## SERPINA6 Corticosteroid-binding globulin in Sus scrofa

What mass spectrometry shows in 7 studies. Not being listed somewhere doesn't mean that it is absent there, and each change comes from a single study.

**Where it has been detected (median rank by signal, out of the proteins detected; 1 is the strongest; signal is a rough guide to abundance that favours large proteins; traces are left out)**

blood plasma: no. 100 of 1000 (1 study)
blood serum: no. 110 of 320 (1 study)
cerebrospinal fluid: no. 210 of 740 (1 study)
lung: no. 2000 of 6100 (1 study)
longissimus dorsi muscle: no. 2100 of 5100 (1 study)
pituitary gland: no. 4500 of 6400 (1 study)

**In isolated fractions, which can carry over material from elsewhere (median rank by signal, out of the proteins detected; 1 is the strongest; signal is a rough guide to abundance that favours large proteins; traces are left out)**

blood plasma, depleted of abundant proteins: no. 160 of 1100 (1 study)